== Homo sapiens IFITM2 Interferon-induced transmembrane protein 2 ==

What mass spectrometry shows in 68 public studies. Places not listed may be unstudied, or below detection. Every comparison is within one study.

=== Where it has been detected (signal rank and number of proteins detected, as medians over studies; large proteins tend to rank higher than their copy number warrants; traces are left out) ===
  feces (microbial community with Homo sapiens)	#490 of 1600 (1 study)
  blood neutrophils	#1000 of 3300 (6 studies, 170 to 1800)
  coronary artery smooth muscle cells	#1400 of 3600 (2 studies, 370 to 2400)
  SW480 cells	#2300 of 8500 (3 studies, 540 to 3000)
  kidney	#2100 of 6400 (1 study)
  2102Ep cells	#1600 of 3200 (1 study)
  synovial fibroblasts	#2300 of 6000 (1 study)
  SW620 cells	#2500 of 6500 (1 study)
  EA.hy926 cells	#2700 of 7900 (2 studies, 2200 to 3200)
  blood	#1800 of 3400 (1 study)
  hTERT-BJ-5ta fibroblasts	#1500 of 2300 (1 study)
  umbilical vein endothelial cells	#2600 of 5900 (3 studies, 1200 to 3600)
  foreskin fibroblasts	#1800 of 3000 (1 study)
  CD4+ T cells	#3000 of 7700 (1 study)
  KG-1 cells	#2600 of 6000 (1 study)
  RKO cells	#2800 of 6600 (4 studies, 2400 to 4700)
  RS4;11 cells	#2600 of 5800 (1 study)
  cholangiocytes	#3000 of 7500 (1 study)
  HUVEC	#3400 of 7700 (2 studies, 2500 to 4200)
  LOUCY cells	#2400 of 3600 (1 study)
  cancer-associated fibroblasts	#3400 of 6700 (2 studies, 2700 to 4000)
  KG-1a cells	#3200 of 6000 (1 study)
  A549 cells	#3800 of 7900 (2 studies, 2100 to 5600)
  OCI-AML5 cells	#3500 of 5900 (1 study)
  osteoblasts	#3900 of 7100 (1 study)
  LS1034 cells	#4100 of 7900 (1 study)
  HT-1080 cells	#4400 of 8900 (1 study)
  bone marrow mesenchymal stromal cells	#3600 of 5800 (1 study)
  memory T cells	#3600 of 5500 (1 study)
  HepG2 cells	#4600 of 8700 (2 studies, 4000 to 5200)
  giant cell tumor of bone cells	#4200 of 7000 (1 study)
  MDA-MB-231 cells	#4400 of 7700 (1 study)
  PANC-1 cells	#4500 of 7800 (3 studies, 4100 to 5100)
  lentoid bodies	#4800 of 8700 (1 study)
  HL-60 cells	#3900 of 5700 (1 study)
  iPSC-derived endothelial cells	#4300 of 6700 (1 study)
  MCF7 cells	#4800 of 8300 (1 study)
  KBM-7 cells	#4700 of 7500 (1 study)
  induced pluripotent stem cells	#4800 of 7500 (2 studies, 4600 to 5000)
  OCI-Ly1 cells	#5000 of 7900 (1 study)
  HT-29 cells	#5800 of 9400 (2 studies, 4900 to 6700)
  iPSC-derived macrophages	#5700 of 9100 (1 study)
  NALM-6 cells	#5400 of 8100 (1 study)
  lymphoma cell lines	#6200 of 9100 (1 study)

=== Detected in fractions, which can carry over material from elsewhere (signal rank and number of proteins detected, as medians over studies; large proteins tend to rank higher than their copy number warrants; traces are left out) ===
  A549 cells, late endosomes (Homo sapiens with Influenza A virus)	#210 of 7200 (1 study)
  SW480 cells, culture medium	#900 of 5100 (1 study)
  MRC-5 cells, membranes	#680 of 2800 (1 study)
  A549 cells, early endosomes (Homo sapiens with Influenza A virus)	#1500 of 7400 (1 study)

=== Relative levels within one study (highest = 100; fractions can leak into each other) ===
  KG-1 cells 100, RS4;11 cells 98, KG-1a cells 66, OCI-AML5 cells 54, down to PLB-985 cells 18
  TALL-104 cells 100, RCH-ACV cells 77, SEM cells 69, NALM-6 cells 68, down to A3 cells 29

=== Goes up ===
  leukocyte adhesion deficiency vs healthy, in purified blood neutrophil granulocytes from humans: 1.8× (n=3)
  1% O2 vs 20% O2 for 7 days, in primary human coronary artery endothelial cells cultured for 7 days: quantified only in 1% O2 (n=5)
  Torin plus ATR inhibitor vs Torin alone, in cultured human cells (FamC set): 1.3× (n=4)
  sodium butyrate (0.5 mM, 5 days) vs undifferentiated, in human HL-60 clone 15 cells: 2.5× (n=4)
  sodium butyrate plus IL-5 (5 days) vs undifferentiated, in human HL-60 clone 15 cells: 2.8× (n=4)
  10 mM FAC vs untreated, in human Huh7 hepatoma cells: 3.1× (n=4)
  10 mM FAC with copper vs untreated, in human Huh7 hepatoma cells: 2.2× (n=4)
  autoimmune hepatitis vs metabolic dysfunction-associated steatotic liver disease, in liver tissue of adults: 1.5× (n=15)
  palbociclib (7 days) vs DMSO, in serum-containing medium, in human MDA-MB-231 breast cancer cells: 2.8× (n=2)
  palbociclib (7 days) vs DMSO, serum-free medium for the last 24 h, in human MDA-MB-231 breast cancer cells: 2.3× (n=3)

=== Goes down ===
  day 3 vs day 0 of doxycycline-induced NGN3 differentiation, in human NGN3-inducible iPSC-derived neurons (NGN3m line) differentiated in culture: quantified only in Day 0 (n=3)
  day 5 vs day 0 of doxycycline-induced NGN3 differentiation, in human NGN3-inducible iPSC-derived neurons (NGN3m line) differentiated in culture: quantified only in Day 0 (n=3)
  TGF-β1 vs untreated, in human LX-2 hepatic stellate cell line lysates: 2× (n=6)
  stimulation (anti-CD3/CD28, IL-12, IL-18, 18 h) vs IL-2 only, in IL-2 expanded human MAIT cells isolated from blood and cultured: 1.7× (n=4)
  day 3 vs day 0 of neuronal induction, 2D culture, in human ReNcell neural stem cells differentiated into neurons: 3.2× (n=2)
  day 8 vs day 0 of neuronal induction, 2D culture, in human ReNcell neural stem cells differentiated into neurons: 3.4× (n=2)
  day 18 vs day 0 of neuronal induction, 2D culture, in human ReNcell neural stem cells differentiated into neurons: 3.7× (n=2)
  primary ciliary dyskinesia vs cystic fibrosis before therapy, in sputum of adults and adolescents: 2.3× (n=29)

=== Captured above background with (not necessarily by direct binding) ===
  APEX2-ULK1-K46I vs APEX2 alone, both tethered to mitochondria, in APEX2 proximity-labelling streptavidin pull-downs from human U2OS Flp-In T-REx cells expressing mitochondria-anchored FRB-FIS1: quantified only in ULK1 K46I (n=3)

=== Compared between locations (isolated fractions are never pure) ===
  late vs early endosomes, infected without amphotericin B, in Homo sapiens A549 cells: 14× higher (n=3)
  membrane/organelle fraction vs cytosol, resting cells, in Homo sapiens CD4+ T cells: 3.3× higher (n=3)
  immortalized HCMEC/D3 cells vs primary HBMVEC, in Homo sapiens: 2.4× lower (n=3)
  HUVECs vs iPSCs, in Homo sapiens: 5.2× higher (n=3)
  MoVes vs small EVs, in extracellular vesicles from human MDA-MB-231 breast cancer cells: 3.4× lower (n=3)
  fibroblast-like synoviocytes vs mesenchymal stromal cells, in Homo sapiens: 3.2× higher (n=5)

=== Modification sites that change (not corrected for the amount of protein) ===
  S9 phosphorylation (Q01629): 10% serum (10 min) vs untreated, in human cardiac myocytes (HCM) in culture: 1.7× higher (n=4)
  S9 phosphorylation (Q01629): Salmonella infection (30 min) vs uninfected, in human HCT116 cells: 2.7× higher (n=3)
  S9 phosphorylation (Q01629): Salmonella infection for 2 h vs 30 min, in human HCT116 cells: 2.2× lower (n=3)
  S9 phosphorylation (Q01629): SCF (8 min) vs untreated, in human skin-derived mast cells cultured from skin: quantified only in SCF 8 min (n=3)
  S9 phosphorylation (Q01629): SCF (30 min) vs untreated, in human skin-derived mast cells cultured from skin: quantified only in SCF 30 min (n=3)
  S9 phosphorylation (Q01629): SCF (8 min) vs untreated, in human skin-derived mast cells cultured from foreskin tissue: quantified only in SCF 8 min (n=3)
  S9 phosphorylation (Q01629): SCF (30 min) vs untreated, in human skin-derived mast cells cultured from foreskin tissue: quantified only in SCF 30 min (n=3)